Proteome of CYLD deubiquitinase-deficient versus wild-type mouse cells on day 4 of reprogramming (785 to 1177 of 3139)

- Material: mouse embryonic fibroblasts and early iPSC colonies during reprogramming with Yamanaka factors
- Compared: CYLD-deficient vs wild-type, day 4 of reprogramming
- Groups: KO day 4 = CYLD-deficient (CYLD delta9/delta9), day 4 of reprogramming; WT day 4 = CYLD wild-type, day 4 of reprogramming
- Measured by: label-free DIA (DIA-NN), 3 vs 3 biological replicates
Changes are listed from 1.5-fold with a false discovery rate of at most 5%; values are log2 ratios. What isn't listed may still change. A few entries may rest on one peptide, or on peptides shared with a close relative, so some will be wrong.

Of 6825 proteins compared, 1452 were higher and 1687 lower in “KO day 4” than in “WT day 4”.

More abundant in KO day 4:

| Gene name | Protein | Log2 ratio |
| --- | --- | --- |
| Mtres1 | Mitochondrial transcription rescue factor 1 | +1.0 |
| Mcrs1 | Microspherule protein 1 | +1.0 |
| Baz1a | Bromodomain adjacent to zinc finger domain protein 1A | +1.0 |
| Gtpbp4 | GTP-binding protein 4 | +1.0 |
| Acadsb | Short/branched chain specific acyl-CoA dehydrogenase, mitochondrial | +1.0 |
| Fat3 | Protocadherin Fat 3 | +1.0 |
| Arid4a | AT-rich interactive domain-containing protein 4A | +1.0 |
| Mrpl20 | Large ribosomal subunit protein bL20m | +1.0 |
| Nvl | Nuclear valosin-containing protein-like | +1.0 |
| Pcgf5 | Polycomb group RING finger protein 5 | +1.0 |
| Loxl2 | Lysyl oxidase homolog 2 | +1.0 |
| Utp18 | U3 small nucleolar RNA-associated protein 18 homolog | +1.0 |
| Tomm5 | Mitochondrial import receptor subunit TOM5 homolog | +1.0 |
| Pogz | Pogo transposable element with ZNF domain | +1.0 |
| Cisd2 | CDGSH iron-sulfur domain-containing protein 2 | +1.0 |
| Fbl | rRNA 2'-O-methyltransferase fibrillarin | +1.0 |
| Cenpv | Centromere protein V | +1.0 |
| Atp1b1 | Sodium/potassium-transporting ATPase subunit beta-1 | +1.0 |
| Ormdl3 | ORM1-like protein 3 | +1.0 |
| Entpd6 | Ectonucleoside triphosphate diphosphohydrolase 6 | +1.0 |
| Nol9 | Polynucleotide 5'-hydroxyl-kinase NOL9 | +1.0 |
| Rpl7l1 | Large ribosomal subunit protein uL30-like 1 | +1.0 |
| Znf512 | Zinc finger protein 512 | +1.0 |
| Baz1b | Tyrosine-protein kinase BAZ1B | +1.0 |
| Gpr176 | G-protein coupled receptor 176 | +1.0 |
| L2hgdh | L-2-hydroxyglutarate dehydrogenase, mitochondrial | +1.0 |
| Npm3 | Nucleoplasmin-3 | +1.0 |
| Urb1 | Nucleolar pre-ribosomal-associated protein 1 | +1.0 |
| Sec61a2 | Protein transport protein Sec61 subunit alpha isoform 2 | +1.0 |
| Tmem201 | Transmembrane protein 201 | +1.0 |
| Utp15 | U3 small nucleolar RNA-associated protein 15 homolog | +1.0 |
| Mcub | Calcium uniporter regulatory subunit MCUb, mitochondrial | +1.0 |
| Adgre5 | Adhesion G protein-coupled receptor E5 | +1.0 |
| Fitm2 | Acyl-coenzyme A diphosphatase FITM2 | +1.0 |
| Ccdc90b | Coiled-coil domain-containing protein 90B, mitochondrial | +1.0 |
| Pecr | Peroxisomal trans-2-enoyl-CoA reductase | +1.0 |
| Sap18 | Histone deacetylase complex subunit SAP18 | +1.0 |
| Rnf169 | E3 ubiquitin-protein ligase RNF169 | +1.0 |
| Nudt8 | Mitochondrial coenzyme A diphosphatase NUDT8 | +1.0 |
| Utp20 | Small subunit processome component 20 homolog | +1.0 |
| Simc1 | SUMO-interacting motif-containing protein 1 | +1.0 |
| Ndc1 | Nucleoporin NDC1 | +1.0 |
| Gnl2 | Nucleolar GTP-binding protein 2 | +1.0 |
| Nop56 | Nucleolar protein 56 | +1.0 |
| Acaa2 | 3-ketoacyl-CoA thiolase, mitochondrial | +1.0 |
| Imp4 | U3 small nucleolar ribonucleoprotein protein IMP4 | +1.0 |
| Fam111a | Serine protease FAM111A | +1.0 |
| Sfxn2 | Sideroflexin-2 | +1.0 |
| Sun2 | SUN domain-containing protein 2 | +1.0 |
| Atp5me | ATP synthase F(0) complex subunit e, mitochondrial | +1.0 |
| Nop53 | Ribosome biogenesis protein NOP53 | +1.0 |
| Ddx52 | Probable ATP-dependent RNA helicase DDX52 | +1.0 |
| Slc44a2 | Choline transporter-like protein 2 | +1.0 |
| Bend3 | BEN domain-containing protein 3 | +1.0 |
| Coa3 | Cytochrome c oxidase assembly factor 3 homolog, mitochondrial | +1.0 |
| Timm10 | Mitochondrial import inner membrane translocase subunit Tim10 | +1.0 |
| Ciz1 | CDKN1A-interacting zinc finger protein 1 | +1.0 |
| Tmem39b | Transmembrane protein 39B | +1.0 |
| Znf143 | Zinc finger protein 143 | +1.0 |
| B2m | Beta-2-microglobulin | +1.0 |
| Fam210a | Protein FAM210A | +1.0 |
| Ndufa10 | NADH dehydrogenase [ubiquinone] 1 alpha subcomplex subunit 10, mitochondrial | +1.0 |
| Ints5 | Integrator complex subunit 5 | +1.0 |
| Atpsckmt | ATP synthase subunit C lysine N-methyltransferase | +1.0 |
| Ifitm2/Ifitm3 | Interferon-induced transmembrane protein 2 | +1.0 |
| Ermp1 | Endoplasmic reticulum metallopeptidase 1 | +1.0 |
| Mrpl24 | Large ribosomal subunit protein uL24m | +1.0 |
| Ier3ip1 | Immediate early response 3-interacting protein 1 | +1.0 |
| Znf131 | Zinc finger protein 131 | +1.0 |
| Mphosph10 | U3 small nucleolar ribonucleoprotein protein MPP10 | +1.0 |
| Utp11 | Probable U3 small nucleolar RNA-associated protein 11 | +1.0 |
| Fam136a | Protein FAM136A | +1.0 |
| Dhodh | Dihydroorotate dehydrogenase (quinone), mitochondrial | +1.0 |
| Uqcrc1 | Cytochrome b-c1 complex subunit 1, mitochondrial | +1.0 |
| Ndufv2 | NADH dehydrogenase [ubiquinone] flavoprotein 2, mitochondrial | +1.0 |
| Abcb10 | ATP-binding cassette sub-family B member 10, mitochondrial | +1.0 |
| Utp4 | U3 small nucleolar RNA-associated protein 4 homolog | +1.0 |
| Pdpn | Podoplanin | +1.0 |
| Bri3bp | BRI3-binding protein | +1.0 |
| Tmem59 | Transmembrane protein 59 | +1.0 |
| Ppox | Protoporphyrinogen oxidase | +1.0 |
| Rpf1 | Ribosome production factor 1 | +1.0 |
| Nifk | MKI67 FHA domain-interacting nucleolar phosphoprotein | +0.9 |
| Ivd | Isovaleryl-CoA dehydrogenase, mitochondrial | +0.9 |
| Noc2l | Nucleolar complex protein 2 homolog | +0.9 |
| Mcrip1 | Mapk-regulated corepressor-interacting protein 1 | +0.9 |
| Pml | Protein PML | +0.9 |
| Rbm19 | Probable RNA-binding protein 19 | +0.9 |
| Calu | Calumenin | +0.9 |
| Mtch2 | Mitochondrial carrier homolog 2 | +0.9 |
| Nus1 | Dehydrodolichyl diphosphate synthase complex subunit Nus1 | +0.9 |
| Ggta1 | N-acetyllactosaminide alpha-1,3-galactosyltransferase | +0.9 |
| Ndufb6 | NADH dehydrogenase [ubiquinone] 1 beta subcomplex subunit 6 | +0.9 |
| Ndufa4 | Cytochrome c oxidase subunit NDUFA4 | +0.9 |
| Pex11b | Peroxisomal membrane protein 11B | +0.9 |
| Nup58 | Nucleoporin p58/p45 | +0.9 |
| Uqcrfs1 | Cytochrome b-c1 complex subunit Rieske, mitochondrial | +0.9 |
| Slc19a2 | Thiamine transporter 1 | +0.9 |
| Ikbip | Inhibitor of nuclear factor kappa-B kinase-interacting protein | +0.9 |
| Pnpt1 | Polyribonucleotide nucleotidyltransferase 1, mitochondrial | +0.9 |
| Cpne2 | Copine-2 | +0.9 |
| Rbm12b2 | RNA-binding protein 12B-B | +0.9 |
| Gtpbp3 | 5-taurinomethyluridine-[tRNA] synthase subunit GTPB3, mitochondrial | +0.9 |
| Rpf2 | Ribosome production factor 2 homolog | +0.9 |
| Uqcrq | Cytochrome b-c1 complex subunit 8 | +0.9 |
| Ttc7b | Tetratricopeptide repeat protein 7B | +0.9 |
| Hnrnpc | Heterogeneous nuclear ribonucleoproteins C1/C2 | +0.9 |
| Tysnd1 | Peroxisomal leader peptide-processing protease | +0.9 |
| Nol11 | Nucleolar protein 11 | +0.9 |
| Atp5mk | ATP synthase F(0) complex subunit k, mitochondrial | +0.9 |
| Sap130 | Histone deacetylase complex subunit SAP130 | +0.9 |
| Glrx5 | Glutaredoxin-related protein 5, mitochondrial | +0.9 |
| Rpusd3 | Mitochondrial mRNA pseudouridine synthase Rpusd3 | +0.9 |
| Idh2 | Isocitrate dehydrogenase [NADP], mitochondrial | +0.9 |
| Polr1b | DNA-directed RNA polymerase I subunit RPA2 | +0.9 |
| Glud1 | Glutamate dehydrogenase 1, mitochondrial | +0.9 |
| Mga | MAX gene-associated protein | +0.9 |
| Polr2f | DNA-directed RNA polymerases I, II, and III subunit RPABC2 | +0.9 |
| Sgo2a | Shugoshin 2A | +0.9 |
| Vcan | Versican core protein | +0.9 |
| Ndufa5 | NADH dehydrogenase [ubiquinone] 1 alpha subcomplex subunit 5 | +0.9 |
| Bsg | Basigin | +0.9 |
| Znf431 | Zinc finger protein 431 | +0.9 |
| Utp6 | U3 small nucleolar RNA-associated protein 6 homolog | +0.9 |
| Timm13 | Mitochondrial import inner membrane translocase subunit Tim13 | +0.9 |
| Srbd1 | S1 RNA-binding domain-containing protein 1 | +0.9 |
| Ppm1l | Protein phosphatase 1L | +0.9 |
| Tor1a | Torsin-1A | +0.9 |
| Ndufa2 | NADH dehydrogenase [ubiquinone] 1 alpha subcomplex subunit 2 | +0.9 |
| Polr1a | DNA-directed RNA polymerase I subunit RPA1 | +0.9 |
| Nusap1 | Nucleolar and spindle-associated protein 1 | +0.9 |
| Hjurp | Holliday junction recognition protein | +0.9 |
| Ndufa13 | NADH dehydrogenase [ubiquinone] 1 alpha subcomplex subunit 13 | +0.9 |
| Pptc7 | Protein phosphatase PTC7 homolog | +0.9 |
| Mrpl39 | Large ribosomal subunit protein mL39 | +0.9 |
| Slc30a9 | Proton-coupled zinc antiporter SLC30A9, mitochondrial | +0.9 |
| Man2a1 | Alpha-mannosidase 2 | +0.9 |
| Qsox2 | Sulfhydryl oxidase 2 | +0.9 |
| Reck | Reversion-inducing cysteine-rich protein with Kazal motifs | +0.9 |
| Phb2 | Prohibitin-2 | +0.9 |
| Nup155 | Nuclear pore complex protein Nup155 | +0.9 |
| Atp6ap1 | V-type proton ATPase subunit S1 | +0.9 |
| Dhrs13 | Dehydrogenase/reductase SDR family member 13 | +0.9 |
| Cd40 | Tumor necrosis factor receptor superfamily member 5 | +0.9 |
| Nol6 | Nucleolar protein 6 | +0.9 |
| Mrpl17 | Large ribosomal subunit protein bL17m | +0.9 |
| Plxna1 | Plexin-A1 | +0.9 |
| Ddx10 | Probable ATP-dependent RNA helicase DDX10 | +0.9 |
| Suz12 | Polycomb protein Suz12 | +0.9 |
| Alg3 | Dol-P-Man:Man(5)GlcNAc(2)-PP-Dol alpha-1,3-mannosyltransferase | +0.9 |
| Tmem177 | Transmembrane protein 177 | +0.9 |
| Pwp2 | Periodic tryptophan protein 2 homolog | +0.9 |
| Phip | PH-interacting protein | +0.9 |
| Vps72 | Vacuolar protein sorting-associated protein 72 homolog | +0.9 |
| Fcf1 | rRNA-processing protein FCF1 homolog | +0.9 |
| Mrpl43 | Large ribosomal subunit protein mL43 | +0.9 |
| Nemp1 | Nuclear envelope integral membrane protein 1 | +0.9 |
| Pros1 | Vitamin K-dependent protein S | +0.9 |
| Plgrkt | Plasminogen receptor (KT) | +0.9 |
| Pphln1 | Periphilin-1 | +0.9 |
| Romo1 | Reactive oxygen species modulator 1 | +0.9 |
| Nufip1 | FMR1-interacting protein NUFIP1 | +0.9 |
| Atp5f1b | ATP synthase F(1) complex catalytic subunit beta, mitochondrial | +0.9 |
| Znf655 | Zinc finger protein 655 | +0.9 |
| Nup85 | Nuclear pore complex protein Nup85 | +0.9 |
| Nup35 | Nucleoporin NUP35 | +0.9 |
| Slc35e3 | Solute carrier family 35 member E3 | +0.9 |
| Tmem209 | Transmembrane protein 209 | +0.9 |
| Uqcr10 | Cytochrome b-c1 complex subunit 9 | +0.9 |
| Ddx56 | Probable ATP-dependent RNA helicase DDX56 | +0.9 |
| Lyar | Cell growth-regulating nucleolar protein | +0.9 |
| Mrpl1 | Large ribosomal subunit protein uL1m | +0.9 |
| Usf2 | Upstream stimulatory factor 2 | +0.9 |
| Grpel1 | GrpE protein homolog 1, mitochondrial | +0.9 |
| Man1b1 | Endoplasmic reticulum mannosyl-oligosaccharide 1,2-alpha-mannosidase | +0.9 |
| Ntn3 | Netrin-3 | +0.9 |
| Ndufs3 | NADH dehydrogenase [ubiquinone] iron-sulfur protein 3, mitochondrial | +0.9 |
| Lrp8 | Low-density lipoprotein receptor-related protein 8 | +0.9 |
| Mtx2 | Metaxin-2 | +0.9 |
| Matr3 | Matrin-3 | +0.9 |
| Uqcrb | Cytochrome b-c1 complex subunit 7 | +0.9 |
| Nup133 | Nuclear pore complex protein Nup133 | +0.9 |
| Slc3a2 | Amino acid transporter heavy chain SLC3A2 | +0.9 |
| Rnps1 | RNA-binding protein with serine-rich domain 1 | +0.9 |
| Pxdn | Peroxidasin homolog | +0.9 |
| Mrpl15 | Large ribosomal subunit protein uL15m | +0.9 |
| Ahctf1 | Protein ELYS | +0.9 |
| Mfn1 | Mitofusin-1 | +0.9 |
| Heg1 | Protein HEG homolog 1 | +0.9 |
| Ndufb1 | NADH dehydrogenase [ubiquinone] 1 beta subcomplex subunit 1 | +0.9 |
| Itm2b | Integral membrane protein 2B | +0.9 |
| Nfu1 | NFU1 iron-sulfur cluster scaffold homolog, mitochondrial | +0.9 |
| Ddx18 | ATP-dependent RNA helicase DDX18 | +0.9 |
| Ngdn | Neuroguidin | +0.9 |
| Ndufs7 | NADH dehydrogenase [ubiquinone] iron-sulfur protein 7, mitochondrial | +0.9 |
| Fahd2a | Oxaloacetate tautomerase Fahd2a, mitochondrial | +0.9 |

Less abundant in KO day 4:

| Symbol | Description | Log2 ratio |
| --- | --- | --- |
| Tsn | Translin | -1.4 |
| Ark2n | Protein ARK2N | -1.4 |
| Gfus | GDP-L-fucose synthase | -1.4 |
| Dnmbp | Dynamin-binding protein | -1.4 |
| Mex3b | RNA-binding protein MEX3B | -1.4 |
| Hagh | Hydroxyacylglutathione hydrolase, mitochondrial | -1.4 |
| Nedd8 | Ubiquitin-like protein NEDD8 | -1.4 |
| Dstn | Destrin | -1.4 |
| Txndc17 | Thioredoxin domain-containing protein 17 | -1.4 |
| Eif4ebp1 | Eukaryotic translation initiation factor 4E-binding protein 1 | -1.3 |
| Mettl5 | rRNA N(6)-adenosine-methyltransferase METTL5 | -1.3 |
| Carnmt1 | Carnosine N-methyltransferase | -1.3 |
| Sars1 | Serine--tRNA ligase, cytoplasmic | -1.3 |
| Dcps | m7GpppX diphosphatase | -1.3 |
| G6pdx | Glucose-6-phosphate 1-dehydrogenase X | -1.3 |
| Stk24 | Serine/threonine-protein kinase 24 | -1.3 |
| Tnfaip2 | Tumor necrosis factor alpha-induced protein 2 | -1.3 |
| Rnaseh2c | Ribonuclease H2 subunit C | -1.3 |
| Cnn2 | Calponin-2 | -1.3 |
| Nt5e | 5'-nucleotidase | -1.3 |
| Lrch1 | Leucine-rich repeat and calponin homology domain-containing protein 1 | -1.3 |
| Ube2f | NEDD8-conjugating enzyme UBE2F | -1.3 |
| Edf1 | Endothelial differentiation-related factor 1 | -1.3 |
| Pithd1 | PITH domain-containing protein 1 | -1.3 |
| Sfn/Ywhag/Ywhae/… | 14-3-3 protein sigma | -1.3 |
| Ppp4r3b | Serine/threonine-protein phosphatase 4 regulatory subunit 3B | -1.3 |
| Cnn1 | Calponin-1 | -1.3 |
| Msn | Moesin | -1.3 |
| Wdr44 | WD repeat-containing protein 44 | -1.3 |
| Aco1 | Cytoplasmic aconitate hydratase | -1.3 |
| Sigirr | Single Ig IL-1-related receptor | -1.3 |
| Coro1b | Coronin-1B | -1.3 |
| Trim47 | E3 ubiquitin-protein ligase TRIM47 | -1.3 |
| Asap1 | Arf-GAP with SH3 domain, ANK repeat and PH domain-containing protein 1 | -1.3 |
| Papss1 | Bifunctional 3'-phosphoadenosine 5'-phosphosulfate synthase 1 | -1.3 |
| Tma7 | Translation machinery-associated protein 7 | -1.3 |
| Oxr1 | Oxidation resistance protein 1 | -1.3 |
| Mex3c | RNA-binding E3 ubiquitin-protein ligase MEX3C | -1.3 |
| Rpia | Ribose-5-phosphate isomerase | -1.3 |
| Tmsb4x | Thymosin beta-4 | -1.3 |
| Pcnp | PEST proteolytic signal-containing nuclear protein | -1.3 |
| Sumo2/Sumo3 | Small ubiquitin-related modifier 2 | -1.3 |
| Prrx1 | Paired mesoderm homeobox protein 1 | -1.3 |
| Synrg | Synergin gamma | -1.3 |
| Armcx5 | Armadillo repeat-containing X-linked protein 5 | -1.3 |
| Ldhb | L-lactate dehydrogenase B chain | -1.3 |
| Spag7 | Sperm-associated antigen 7 | -1.3 |
| Hint1 | Adenosine 5'-monophosphoramidase HINT1 | -1.3 |
| Sh3pxd2b | SH3 and PX domain-containing protein 2B | -1.3 |
| Acss2 | Acetyl-coenzyme A synthetase, cytoplasmic | -1.3 |
| Map4k3 | Mitogen-activated protein kinase kinase kinase kinase 3 | -1.3 |
| Niban1 | Protein Niban 1 | -1.3 |
| Ywhag | 14-3-3 protein gamma | -1.3 |
| Fam114a1 | Protein Noxp20 | -1.3 |
| Adi1 | Acireductone dioxygenase | -1.3 |
| Arf5 | ADP-ribosylation factor 5 | -1.3 |
| Cd2ap | CD2-associated protein | -1.3 |
| Nt5c | 5'(3')-deoxyribonucleotidase, cytosolic type | -1.3 |
| Rdx | Radixin | -1.3 |
| Npepps | Puromycin-sensitive aminopeptidase | -1.3 |
| Cnot8 | CCR4-NOT transcription complex subunit 8 | -1.3 |
| Niban2 | Protein Niban 2 | -1.3 |
| Mif4gd | MIF4G domain-containing protein | -1.3 |
| Fam114a2 | Protein FAM114A2 | -1.3 |
| Q9CWU4 | UPF0690 protein C1orf52 homolog | -1.3 |
| Vwa5a | von Willebrand factor A domain-containing protein 5A | -1.3 |
| Snap29 | Synaptosomal-associated protein 29 | -1.3 |
| Adsl | Adenylosuccinate lyase | -1.3 |
| Arhgap18 | Rho GTPase-activating protein 18 | -1.3 |
| Homer1 | Homer protein homolog 1 | -1.3 |
| Dhrs11 | Dehydrogenase/reductase SDR family member 11 | -1.3 |
| Cfap418 | Cilia- and flagella-associated protein 418 | -1.3 |
| Tagln2 | Transgelin-2 | -1.3 |
| Fam83g | Protein FAM83G | -1.3 |
| Itgb4 | Integrin beta-4 | -1.3 |
| Psmb5 | Proteasome subunit beta type-5 | -1.3 |
| Dlgap4 | Disks large-associated protein 4 | -1.3 |
| Adprh | ADP-ribosylhydrolase ARH1 | -1.3 |
| Tars1 | Threonine--tRNA ligase 1, cytoplasmic | -1.3 |
| Pym1 | Partner of Y14 and mago | -1.3 |
| Lxn | Latexin | -1.3 |
| Ppm1b/Ppm1a | Protein phosphatase 1B | -1.3 |
| Anp32a | Acidic leucine-rich nuclear phosphoprotein 32 family member A | -1.3 |
| Ywhab | 14-3-3 protein beta/alpha | -1.3 |
| Chordc1 | Cysteine and histidine-rich domain-containing protein 1 | -1.3 |
| Dock11 | Dedicator of cytokinesis protein 11 | -1.3 |
| Abracl | Costars family protein ABRACL | -1.3 |
| Tubb3 | Tubulin beta-3 chain | -1.3 |
| Ube2d3/Ube2d2 | Ubiquitin-conjugating enzyme E2 D3 | -1.3 |
| Tepsin | AP-4 complex accessory subunit Tepsin | -1.3 |
| Armt1 | Damage-control phosphatase ARMT1 | -1.3 |
| Cyrib | CYFIP-related Rac1 interactor B | -1.3 |
| Hdhd2 | Haloacid dehalogenase-like hydrolase domain-containing protein 2 | -1.3 |
| Dmd | Dystrophin | -1.3 |
| Rasal2 | RAS protein activator-like 2 | -1.3 |
| Pdlim7 | PDZ and LIM domain protein 7 | -1.3 |
| Spp2 | Secreted phosphoprotein 24 | -1.3 |
| Anxa5 | Annexin A5 | -1.3 |
| Cacybp | Calcyclin-binding protein | -1.3 |
| Eif2s3y | Eukaryotic translation initiation factor 2 subunit 3, Y-linked | -1.3 |
| Mapk9 | Mitogen-activated protein kinase 9 | -1.2 |
| Vipas39 | Spermatogenesis-defective protein 39 homolog | -1.2 |
| Ubr3 | E3 ubiquitin-protein ligase UBR3 | -1.2 |
| Ywhae | 14-3-3 protein epsilon | -1.2 |
| Prdx1 | Peroxiredoxin-1 | -1.2 |
| Rpap1 | RNA polymerase II-associated protein 1 | -1.2 |
| Lgals1 | Galectin-1 | -1.2 |
| Dbnl | Drebrin-like protein | -1.2 |
| Gipc1 | PDZ domain-containing protein GIPC1 | -1.2 |
| Gltp | Glycolipid transfer protein | -1.2 |
| Cks1b | Cyclin-dependent kinases regulatory subunit 1 | -1.2 |
| Ube2n | Ubiquitin-conjugating enzyme E2 N | -1.2 |
| Szrd1 | SUZ RNA-binding domain-containing | -1.2 |
| Gmfb | Glia maturation factor beta | -1.2 |
| Ptpn11 | Tyrosine-protein phosphatase non-receptor type 11 | -1.2 |
| Nudt14 | Uridine diphosphate glucose pyrophosphatase NUDT14 | -1.2 |
| Drap1 | Dr1-associated corepressor | -1.2 |
| Capg | Macrophage-capping protein | -1.2 |
| Sugt1 | Protein SGT1 homolog | -1.2 |
| Plin3 | Perilipin-3 | -1.2 |
| Q8K039 | Uncharacterized protein KIAA1143 homolog | -1.2 |
| Arih1 | E3 ubiquitin-protein ligase ARIH1 | -1.2 |
| Glt1d1 | Glycosyltransferase 1 domain-containing protein 1 | -1.2 |
| Paox | Peroxisomal N(1)-acetyl-spermine/spermidine oxidase | -1.2 |
| Mindy3 | Ubiquitin carboxyl-terminal hydrolase MINDY-3 | -1.2 |
| Sirt6 | NAD-dependent protein deacylase sirtuin-6 | -1.2 |
| Btf3l4 | Transcription factor BTF3 homolog 4 | -1.2 |
| Diaph1 | Protein diaphanous homolog 1 | -1.2 |
| Wdr73 | Integrator complex assembly factor WDR73 | -1.2 |
| Pus3 | tRNA pseudouridine(38/39) synthase | -1.2 |
| Pnpo | Pyridoxine-5'-phosphate oxidase | -1.2 |
| Gstp1 | Glutathione S-transferase P 1 | -1.2 |
| Golph3l | Golgi phosphoprotein 3-like | -1.2 |
| Gstt3 | Glutathione S-transferase theta-3 | -1.2 |
| Glod4 | Glyoxalase domain-containing protein 4 | -1.2 |
| Sephs1 | Selenide, water dikinase 1 | -1.2 |
| Nudcd3 | NudC domain-containing protein 3 | -1.2 |
| Psma7 | Proteasome subunit alpha type-7 | -1.2 |
| Sbds | Ribosome maturation protein SBDS | -1.2 |
| Dvl2/Dvl3 | Segment polarity protein dishevelled homolog DVL-2 | -1.2 |
| Tgm2 | Protein-glutamine gamma-glutamyltransferase 2 | -1.2 |
| Fhod1 | FH1/FH2 domain-containing protein 1 | -1.2 |
| Cep170b | Centrosomal protein of 170 kDa protein B | -1.2 |
| Sh3glb2 | Endophilin-B2 | -1.2 |
| Pafah1b1 | Platelet-activating factor acetylhydrolase IB subunit beta | -1.2 |
| Pdlim1 | PDZ and LIM domain protein 1 | -1.2 |
| Hdgf | Hepatoma-derived growth factor | -1.2 |
| Prep | Prolyl endopeptidase | -1.2 |
| Ube2z | Ubiquitin-conjugating enzyme E2 Z | -1.2 |
| Xpnpep1 | Xaa-Pro aminopeptidase 1 | -1.2 |
| Pmm1/Pmm2 | Phosphomannomutase 1 | -1.2 |
| Psma1 | Proteasome subunit alpha type-1 | -1.2 |
| Actn4/Actn1 | Alpha-actinin-4 | -1.2 |
| Cttn | Src substrate cortactin | -1.2 |
| Dcun1d1 | DCN1-like protein 1 | -1.2 |
| Tnrc6b | Trinucleotide repeat-containing gene 6B protein | -1.2 |
| Enoph1 | Enolase-phosphatase E1 | -1.2 |
| Mindy1 | Ubiquitin carboxyl-terminal hydrolase MINDY-1 | -1.2 |
| Hmgcs1 | Hydroxymethylglutaryl-CoA synthase, cytoplasmic | -1.2 |
| Hus1 | Checkpoint protein HUS1 | -1.2 |
| Ostf1 | Osteoclast-stimulating factor 1 | -1.2 |
| Tubb2b | Tubulin beta-2B chain | -1.2 |
| Nherf1 | Na(+)/H(+) exchange regulatory cofactor NHE-RF1 | -1.2 |
| Jup | Junction plakoglobin | -1.2 |
| Hmgb1 | High mobility group protein B1 | -1.2 |
| Tmsb10 | Thymosin beta-10 | -1.2 |
| Cert1 | Ceramide transfer protein | -1.2 |
| Ammecr1 | Nuclear protein AMMECR1 | -1.2 |
| Apip | Methylthioribulose-1-phosphate dehydratase | -1.2 |
| Plcg2 | 1-phosphatidylinositol 4,5-bisphosphate phosphodiesterase gamma-2 | -1.2 |
| Ift140 | Intraflagellar transport protein 140 homolog | -1.2 |
| Ankzf1 | tRNA endonuclease ANKZF1 | -1.2 |
| Tbc1d24 | TBC1 domain family member 24 | -1.2 |
| Wipi1 | WD repeat domain phosphoinositide-interacting protein 1 | -1.2 |
| Plekho1 | Pleckstrin homology domain-containing family O member 1 | -1.2 |
| Nudt2 | Bis(5'-nucleosyl)-tetraphosphatase [asymmetrical] | -1.2 |
| Plaa | Phospholipase A-2-activating protein | -1.2 |
| Pdlim5 | PDZ and LIM domain protein 5 | -1.2 |
| Tln1 | Talin-1 | -1.2 |
| Q8C5K5 | Uncharacterized protein CXorf38 homolog | -1.2 |
| Gripap1 | GRIP1-associated protein 1 | -1.2 |
| Gabarapl2 | Gamma-aminobutyric acid receptor-associated protein-like 2 | -1.2 |
| Dnajc8 | DnaJ homolog subfamily C member 8 | -1.2 |
| Rnf14 | E3 ubiquitin-protein ligase RNF14 | -1.2 |
| Pikfyve | 1-phosphatidylinositol 3-phosphate 5-kinase | -1.2 |
| Cand1 | Cullin-associated NEDD8-dissociated protein 1 | -1.2 |
| Ube2h | Ubiquitin-conjugating enzyme E2 H | -1.2 |
| Ngly1 | Peptide-N(4)-(N-acetyl-beta-glucosaminyl)asparagine amidase | -1.2 |
| Ube2m | NEDD8-conjugating enzyme Ubc12 | -1.1 |
| Dpysl2 | Dihydropyrimidinase-related protein 2 | -1.1 |
| Rnh1 | Ribonuclease inhibitor | -1.1 |
| Rabif | Guanine nucleotide exchange factor MSS4 | -1.1 |
| Prpsap2/Prpsap1 | Phosphoribosyl pyrophosphate synthase-associated protein 2 | -1.1 |
| Uba5 | Ubiquitin-like modifier-activating enzyme 5 | -1.1 |
| Gsta2 | Glutathione S-transferase A2 | -1.1 |
| Arhgap12 | Rho GTPase-activating protein 12 | -1.1 |
| Nck1 | SH2/SH3 adapter protein Nck1 | -1.1 |